# I79_003794 – Calpain-3 in Cricetulus griseus [G3H0X3]

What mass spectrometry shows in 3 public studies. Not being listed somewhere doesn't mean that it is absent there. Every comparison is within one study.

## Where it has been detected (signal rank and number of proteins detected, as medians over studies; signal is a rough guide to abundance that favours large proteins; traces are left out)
- CHO-K1 cells  #2000 of 5500 (1 study)
- CHO-K1GS cells  #2000 of 4700 (1 study)

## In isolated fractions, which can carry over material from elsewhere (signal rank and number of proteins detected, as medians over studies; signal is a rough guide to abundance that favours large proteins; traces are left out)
- CHO cells, subcellular fractions pooled  #960 of 4600 (1 study)